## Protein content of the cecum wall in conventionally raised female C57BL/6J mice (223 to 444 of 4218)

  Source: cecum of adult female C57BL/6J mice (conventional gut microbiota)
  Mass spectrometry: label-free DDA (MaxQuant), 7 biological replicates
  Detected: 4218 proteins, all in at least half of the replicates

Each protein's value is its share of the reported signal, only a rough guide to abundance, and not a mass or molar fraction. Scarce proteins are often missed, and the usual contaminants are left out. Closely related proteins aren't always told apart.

Dolichyl-diphosphooligosaccharide--protein glycosyltransferase subunit 1 (Rpn1) [Q91YQ5]: 0.083%; Collagen alpha-1(XII) chain (Col12a1) [Q60847]: 0.082%; Large ribosomal subunit protein P2 (Rplp2) [P99027]: 0.082%; Smoothelin (Smtn) [Q921U8]: 0.082%; Alpha-1-antitrypsin 1-4 (Serpina1d) [Q00897]: 0.082%; Moesin (Msn) [P26041]: 0.081%; Acetyl-CoA acetyltransferase, mitochondrial (Acat1) [Q8QZT1]: 0.081%; Nidogen-1 (Nid1) [P10493]: 0.08%.
EH domain-containing protein 2 (Ehd2) [Q8BH64]: 0.079%; Annexin A5 (Anxa5) [P48036]: 0.079%; Aldo-keto reductase family 1 member A1 (Akr1a1) [Q9JII6]: 0.079%; Large ribosomal subunit protein eL15 (Rpl15) [Q9CZM2]: 0.078%; Thioredoxin domain-containing protein 5 (Txndc5) [Q91W90]: 0.078%; Dihydrolipoyl dehydrogenase, mitochondrial (Dld) [O08749]: 0.078%; Calcium-activated chloride channel regulator 1 (Clca1) [Q9D7Z6]: 0.076%; Poly(rC)-binding protein 1 (Pcbp1) [P60335]: 0.075%.
Large ribosomal subunit protein uL10 (Rplp0) [P14869]: 0.075%; Small ribosomal subunit protein uS3 (Rps3) [P62908]: 0.075%; Heat shock 70 kDa protein 4 (Hspa4) [Q61316]: 0.075%; Guanine nucleotide-binding protein G(I)/G(S)/G(T) subunit beta-2 (Gnb2) [P62880]: 0.073%; Heterogeneous nuclear ribonucleoprotein L (Hnrnpl) [Q8R081]: 0.073%; Ester hydrolase C11orf54 homolog (Q91V76): 0.073%; GTP-binding nuclear protein Ran (Ran) [P62827]: 0.072%; NAD-dependent malic enzyme, mitochondrial (Me2) [Q99KE1]: 0.072%.
Gasdermin-C2 (Gsdmc2) [Q2KHK6]: 0.072%; Protein disulfide-isomerase A4 (Pdia4) [P08003]: 0.071%; Small ribosomal subunit protein uS5 (Rps2) [P25444]: 0.071%; Alcohol dehydrogenase class-3 (Adh5) [P28474]: 0.071%; Succinate--CoA ligase [GDP-forming] subunit beta, mitochondrial (Suclg2) [Q9Z2I8]: 0.071%; Protein S100-A6 (S100a6) [P14069]: 0.07%; Prothymosin alpha (Ptma) [P26350]: 0.07%; Large ribosomal subunit protein uL2 (Rpl8) [P62918]: 0.069%.
Glycogen phosphorylase, brain form (Pygb) [Q8CI94]: 0.069%; MICOS complex subunit Mic60 (Immt) [Q8CAQ8]: 0.069%; Small ribosomal subunit protein uS17 (Rps11) [P62281]: 0.069%; Large ribosomal subunit protein eL18 (Rpl18) [P35980]: 0.068%; Cytochrome b-c1 complex subunit Rieske, mitochondrial (Uqcrfs1) [Q9CR68]: 0.068%; Inorganic pyrophosphatase (Ppa1) [Q9D819]: 0.068%; Palladin (Palld) [Q9ET54]: 0.068%; Nucleoside diphosphate kinase A (Nme1) [P15532]: 0.067%.
Integrin beta-1 (Itgb1) [P09055]: 0.067%; Elongation factor 1-gamma (Eef1g) [Q9D8N0]: 0.067%; ATP-citrate synthase (Acly) [Q91V92]: 0.066%; Serine/threonine-protein phosphatase PP1-beta catalytic subunit (Ppp1cb) [P62141]: 0.066%; Succinate--CoA ligase [ADP/GDP-forming] subunit alpha, mitochondrial (Suclg1) [Q9WUM5]: 0.066%; Cytochrome c1, heme protein, mitochondrial (Cyc1) [Q9D0M3]: 0.065%; D-beta-hydroxybutyrate dehydrogenase, mitochondrial (Bdh1) [Q80XN0]: 0.064%; ATP synthase F(1) complex subunit gamma, mitochondrial (Atp5f1c) [Q91VR2]: 0.064%.
Heterogeneous nuclear ribonucleoprotein A1 (Hnrnpa1) [P49312]: 0.064%; Leukotriene A-4 hydrolase (Lta4h) [P24527]: 0.064%; Probable ATP-dependent RNA helicase DDX5 (Ddx5) [Q61656]: 0.064%; PDZ and LIM domain protein 7 (Pdlim7) [Q3TJD7]: 0.063%; Keratin, type II cytoskeletal 7 (Krt7) [Q9DCV7]: 0.063%; Protein phosphatase 1 regulatory subunit 12A (Ppp1r12a) [Q9DBR7]: 0.063%; Chloride intracellular channel protein 1 (Clic1) [Q9Z1Q5]: 0.063%; Serpin B6 (Serpinb6) [Q60854]: 0.063%.
Coatomer subunit alpha (Copa) [Q8CIE6]: 0.063%; Parkinson disease protein 7 homolog (Park7) [Q99LX0]: 0.062%; Neutral alpha-glucosidase AB (Ganab) [Q8BHN3]: 0.062%; Coronin-1B (Coro1b) [Q9WUM3]: 0.062%; Isocitrate dehydrogenase [NAD] subunit alpha, mitochondrial (Idh3a) [Q9D6R2]: 0.062%; Serine/threonine-protein phosphatase 2A 65 kDa regulatory subunit A alpha isoform (Ppp2r1a) [Q76MZ3]: 0.062%; Small ribosomal subunit protein eS7 (Rps7) [P62082]: 0.062%; Thiol S-methyltransferase TMT1B (Tmt1b) [Q9DD20]: 0.062%.
NADH-ubiquinone oxidoreductase 75 kDa subunit, mitochondrial (Ndufs1) [Q91VD9]: 0.062%; Unconventional myosin-Ia (Myo1a) [O88329]: 0.062%; Heterogeneous nuclear ribonucleoprotein M (Hnrnpm) [Q9D0E1]: 0.062%; Ferritin heavy chain (Fth1) [P09528]: 0.061%; Ornithine aminotransferase, mitochondrial (Oat) [P29758]: 0.061%; ATP synthase peripheral stalk subunit b, mitochondrial (Atp5pb) [Q9CQQ7]: 0.06%; Histone H3.2 (H3c2) [P84228]: 0.06%; Pyridoxal-dependent decarboxylase domain-containing protein 1 (Pdxdc1) [Q99K01]: 0.06%.
Aldo-keto reductase family 1 member B1 (Akr1b1) [P45376]: 0.06%; Lamin-B1 (Lmnb1) [P14733]: 0.06%; Actin, cytoplasmic 1 (Actb) [P60710]: 0.06%; T-complex protein 1 subunit theta (Cct8) [P42932]: 0.06%; 10 kDa heat shock protein, mitochondrial (Hspe1) [Q64433]: 0.059%; Nucleophosmin (Npm1) [Q61937]: 0.059%; Desmoplakin (Dsp) [E9Q557]: 0.059%; Large ribosomal subunit protein uL16 (Rpl10/Rpl10l) [Q6ZWV3]: 0.059%.
Scavenger receptor cysteine-rich domain-containing protein DMBT1 (Dmbt1) [Q60997]: 0.059%; Ribonuclease inhibitor (Rnh1) [Q91VI7]: 0.059%; Catenin delta-1 (Ctnnd1) [P30999]: 0.059%; UTP--glucose-1-phosphate uridylyltransferase (Ugp2) [Q91ZJ5]: 0.058%; Calnexin (Canx) [P35564]: 0.058%; Acyl-CoA-binding protein (Dbi) [P31786]: 0.058%; Synaptopodin-2 (Synpo2) [Q91YE8]: 0.058%; Tropomyosin alpha-3 chain (Tpm3) [P21107]: 0.058%.
Polypyrimidine tract-binding protein 1 (Ptbp1) [P17225]: 0.058%; Large ribosomal subunit protein uL18 (Rpl5) [P47962]: 0.058%; Solute carrier family 25 member 3 (Slc25a3) [Q8VEM8]: 0.058%; Ezrin (Ezr) [P26040]: 0.057%; Na(+)/H(+) exchange regulatory cofactor NHE-RF1 (Nherf1) [P70441]: 0.057%; 14-3-3 protein sigma (Sfn) [O70456]: 0.057%; Prolargin (Prelp) [Q9JK53]: 0.057%; Eukaryotic translation initiation factor 5A-1 (Eif5a) [P63242]: 0.057%.
Y-box-binding protein 1 (Ybx1) [P62960]: 0.056%; Peptidyl-prolyl cis-trans isomerase B (Ppib) [P24369]: 0.056%; Beta-1,4 N-acetylgalactosaminyltransferase 2 (B4galnt2) [Q09199]: 0.056%; Polyadenylate-binding protein 1 (Pabpc1) [P29341]: 0.056%; LIM and SH3 domain protein 1 (Lasp1) [Q61792]: 0.056%; T-complex protein 1 subunit beta (Cct2) [P80314]: 0.055%; Adenosine 5'-monophosphoramidase HINT1 (Hint1) [P70349]: 0.055%; Peroxiredoxin-5, mitochondrial (Prdx5) [P99029]: 0.055%.
Large ribosomal subunit protein P1 (Rplp1) [P47955]: 0.055%; 14-3-3 protein theta (Ywhaq) [P68254]: 0.054%; Creatine kinase M-type (Ckm) [P07310]: 0.054%; Heterogeneous nuclear ribonucleoprotein F (Hnrnpf) [Q9Z2X1]: 0.054%; N-acetylneuraminate-9-phosphate synthase (Nans) [Q99J77]: 0.054%; 2-Hydroxyacid oxidase 2 (Hao2) [Q9NYQ2]: 0.054%; Asporin (Aspn) [Q99MQ4]: 0.054%; S-formylglutathione hydrolase (Esd) [Q9R0P3]: 0.053%.
Splicing factor, proline- and glutamine-rich (Sfpq) [Q8VIJ6]: 0.053%; Cytochrome c oxidase subunit 5B, mitochondrial (Cox5b) [P19536]: 0.053%; ATP-dependent translocase ABCB1 (Abcb1a) [P21447]: 0.052%; Thiosulfate sulfurtransferase (Tst) [P52196]: 0.052%; Pregnancy zone protein (Pzp) [Q61838]: 0.052%; Nucleolin (Ncl) [P09405]: 0.052%; Prosaposin (Psap) [Q61207]: 0.051%; Protein disulfide-isomerase A6 (Pdia6) [Q922R8]: 0.051%.
Small ribosomal subunit protein eS19 (Rps19) [Q9CZX8]: 0.051%; Small ribosomal subunit protein uS13 (Rps18) [P62270]: 0.051%; Prohibitin-2 (Phb2) [O35129]: 0.051%; Tenascin (Tnc) [Q80YX1]: 0.051%; Long-chain specific acyl-CoA dehydrogenase, mitochondrial (Acadl) [P51174]: 0.05%; Large ribosomal subunit protein eL13 (Rpl13) [P47963]: 0.05%; ATP-dependent 6-phosphofructokinase, liver type (Pfkl) [P12382]: 0.049%; Sorcin (Sri) [Q6P069]: 0.049%.
Succinate dehydrogenase [ubiquinone] iron-sulfur subunit, mitochondrial (Sdhb) [Q9CQA3]: 0.049%; Prohibitin 1 (Phb1) [P67778]: 0.049%; Stress-induced-phosphoprotein 1 (Stip1) [Q60864]: 0.049%; Large ribosomal subunit protein uL11 (Rpl12) [P35979]: 0.049%; Cytochrome c oxidase subunit 6C (Cox6c) [Q9CPQ1]: 0.049%; T-complex protein 1 subunit epsilon (Cct5) [P80316]: 0.048%; Small ribosomal subunit protein uS19 (Rps15) [P62843]: 0.048%; Large ribosomal subunit protein uL24 (Rpl26) [P61255]: 0.048%.
Peroxisomal acyl-coenzyme A oxidase 1 (Acox1) [Q9R0H0]: 0.048%; T-complex protein 1 subunit gamma (Cct3) [P80318]: 0.048%; Unconventional myosin-Ic (Myo1c) [Q9WTI7]: 0.048%; Adenylate kinase 2, mitochondrial (Ak2) [Q9WTP6]: 0.048%; 14-3-3 protein eta (Ywhah) [P68510]: 0.048%; Basigin (Bsg) [P18572]: 0.048%; ADP-ribosylation factor 1 (Arf1/Arf3/Arf2) [P84078]: 0.048%; Non-selective voltage-gated ion channel VDAC3 (Vdac3) [Q60931]: 0.047%.
14-3-3 protein gamma (Ywhag) [P61982]: 0.047%; Amine oxidase [flavin-containing] B (Maob) [Q8BW75]: 0.047%; Heat shock 70 kDa protein 1A (Hspa1a) [Q61696]: 0.047%; Small ribosomal subunit protein uS9 (Rps16) [P14131]: 0.047%; Laminin subunit beta-2 (Lamb2) [Q61292]: 0.047%; T-complex protein 1 subunit alpha (Tcp1) [P11983]: 0.047%; Pancreatic alpha-amylase 2a5 (Amy2a5) [P00688]: 0.046%; Small ribosomal subunit protein uS11 (Rps14) [P62264]: 0.046%.
Actin-related protein 2/3 complex subunit 1B (Arpc1b) [Q9WV32]: 0.046%; Plastin-2 (Lcp1) [Q61233]: 0.046%; Fatty acid-binding protein, intestinal (Fabp2) [P55050]: 0.046%; Large ribosomal subunit protein eL27 (Rpl27) [P61358]: 0.046%; LIM domain and actin-binding protein 1 (Lima1) [Q9ERG0]: 0.046%; Ig alpha chain C region (P01878): 0.046%; Adenosine kinase (Adk) [P55264]: 0.045%; Enoyl-CoA hydratase, mitochondrial (Echs1) [Q8BH95]: 0.045%.
Ras GTPase-activating-like protein IQGAP2 (Iqgap2) [Q3UQ44]: 0.045%; Catenin beta-1 (Ctnnb1) [Q02248]: 0.045%; Fructose-bisphosphate aldolase B (Aldob) [Q91Y97]: 0.045%; Small ribosomal subunit protein uS4 (Rps9) [Q6ZWN5]: 0.045%; Large ribosomal subunit protein uL22 (Rpl17) [Q9CPR4]: 0.044%; ATP-dependent RNA helicase DDX3X (Ddx3x/D1Pas1) [Q62167]: 0.044%; Very long-chain specific acyl-CoA dehydrogenase, mitochondrial (Acadvl) [P50544]: 0.044%; Fructose-1,6-bisphosphatase isozyme 2 (Fbp2) [P70695]: 0.044%.
Staphylococcal nuclease domain-containing protein 1 (Snd1) [Q78PY7]: 0.044%; Protein FAM162A (Fam162a) [Q9D6U8]: 0.044%; Annexin A11 (Anxa11) [P97384]: 0.044%; Core histone macro-H2A.1 (Macroh2a1) [Q9QZQ8]: 0.044%; Septin-7 (Septin7) [O55131]: 0.043%; Nucleoside diphosphate kinase B (Nme2) [Q01768]: 0.043%; Proteasome activator complex subunit 1 (Psme1) [P97371]: 0.043%; Bifunctional purine biosynthesis protein ATIC (Atic) [Q9CWJ9]: 0.043%.
Thioredoxin-dependent peroxide reductase, mitochondrial (Prdx3) [P20108]: 0.043%; Bifunctional glutamate/proline--tRNA ligase (Eprs1) [Q8CGC7]: 0.043%; Caveolin-1 (Cav1) [P49817]: 0.043%; Programmed cell death 6-interacting protein (Pdcd6ip) [Q9WU78]: 0.043%; Deoxynucleotidyltransferase terminal-interacting protein 2 (Dnttip2) [Q8R2M2]: 0.043%; Cytoplasmic aconitate hydratase (Aco1) [P28271]: 0.042%; High mobility group protein B2 (Hmgb2) [P30681]: 0.042%; Phosphoglucomutase-1 (Pgm1) [Q9D0F9]: 0.042%.
F-actin-capping protein subunit beta (Capzb) [P47757]: 0.042%; SERPINE1 mRNA-binding protein 1 (Serbp1) [Q9CY58]: 0.042%; Mitotic interactor and substrate of PLK1 (Misp) [Q9D279]: 0.042%; Cysteine-rich protein 2 (Crip2) [Q9DCT8]: 0.042%; Hexokinase-1 (Hk1) [P17710]: 0.042%; Peptidyl-prolyl cis-trans isomerase FKBP4 (Fkbp4) [P30416]: 0.042%; Biglycan (Bgn) [P28653]: 0.042%; Putative adenosylhomocysteinase 3 (Ahcyl2) [Q68FL4]: 0.042%.
Laminin subunit beta-1 (Lamb1) [P02469]: 0.042%; Heterogeneous nuclear ribonucleoprotein D0 (Hnrnpd) [Q60668]: 0.042%; Myosin light chain 1/3, skeletal muscle isoform (Myl1) [P05977]: 0.042%; Spliceosome RNA helicase Ddx39b (Ddx39b) [Q9Z1N5]: 0.042%; Importin subunit beta-1 (Kpnb1) [P70168]: 0.042%; Alpha-defensin 20 (Defa20) [Q45VN2]: 0.041%; Carboxylesterase 1F (Ces1f) [Q91WU0]: 0.041%; T-complex protein 1 subunit delta (Cct4) [P80315]: 0.041%.
F-actin-capping protein subunit alpha-2 (Capza2) [P47754]: 0.041%; T-complex protein 1 subunit eta (Cct7) [P80313]: 0.041%; 14-3-3 protein beta/alpha (Ywhab) [Q9CQV8]: 0.04%; Junction plakoglobin (Jup) [Q02257]: 0.04%; Protein S100-A10 (S100a10) [P08207]: 0.04%; Actin-related protein 2 (Actr2) [P61161]: 0.04%; Large ribosomal subunit protein eL28 (Rpl28) [P41105]: 0.04%; Mimecan (Ogn) [Q62000]: 0.04%.
Cytosolic non-specific dipeptidase (Cndp2) [Q9D1A2]: 0.04%; Valine--tRNA ligase (Vars1) [Q9Z1Q9]: 0.039%; Annexin A1 (Anxa1) [P10107]: 0.039%; T-complex protein 1 subunit zeta (Cct6a) [P80317]: 0.039%; Collagen alpha-1(I) chain (Col1a1) [P11087]: 0.039%; C-1-tetrahydrofolate synthase, cytoplasmic (Mthfd1) [Q922D8]: 0.039%; Tubulin beta-5 chain (Tubb5) [P99024]: 0.039%; UDP-glucose 4-epimerase (Gale) [Q8R059]: 0.039%.
Transforming growth factor-beta-induced protein ig-h3 (Tgfbi) [P82198]: 0.039%; Small ribosomal subunit protein eS10 (Rps10) [P63325]: 0.039%; Proliferation-associated protein 2G4 (Pa2g4) [P50580]: 0.039%; Large ribosomal subunit protein eL14 (Rpl14) [Q9CR57]: 0.039%; Serpin H1 (Serpinh1) [P19324]: 0.039%; Vigilin (Hdlbp) [Q8VDJ3]: 0.039%.